# Macaca mulatta PSMC5 (26S proteasome regulatory subunit 8) [G7NJ84]

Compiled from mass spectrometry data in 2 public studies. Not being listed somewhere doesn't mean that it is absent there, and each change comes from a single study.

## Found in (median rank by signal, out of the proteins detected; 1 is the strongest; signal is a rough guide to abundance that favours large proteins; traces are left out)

adrenal gland; rank 650 of 7100 (1 study)
pituitary gland; rank 700 of 7200 (1 study)
thymus; rank 790 of 6800 (1 study)
hippocampus; rank 880 of 5800 (1 study)
skin of back; rank 850 of 5300 (1 study)
stomach; rank 970 of 6600 (1 study)
lung; rank 970 of 6200 (1 study)
aortic arch; rank 940 of 4800 (1 study)
spleen; rank 1100 of 6400 (1 study)
hypothalamus; rank 1100 of 6100 (1 study)
liver; rank 1100 of 4900 (1 study)
pancreas; rank 1100 of 5300 (1 study)
thyroid gland; rank 1100 of 5000 (1 study)
superior temporal gyrus; rank 1200 of 6000 (1 study)
cecum; rank 1300 of 6500 (1 study)
duodenum; rank 1300 of 5900 (1 study)
frontal pole; rank 1300 of 6000 (1 study)
kidney; rank 1300 of 5900 (1 study)
femoral vein; rank 1100 of 3300 (1 study)
uterus; rank 1300 of 4800 (1 study)
seminal plasma; rank 800 of 1600 (1 study)
heart; rank 1200 of 3300 (1 study)
supramarginal gyrus; rank 1600 of 6200 (1 study)
skeletal muscle; rank 960 of 2000 (1 study)
facial skin; rank 1300 of 3400 (1 study)
ovary; rank 1600 of 4400 (1 study)
carotid artery; rank 1700 of 4500 (1 study)
femoral artery; rank 1600 of 3500 (1 study)
fallopian tube; rank 2300 of 6400 (1 study)
ileocecum; rank 2600 of 5300 (1 study)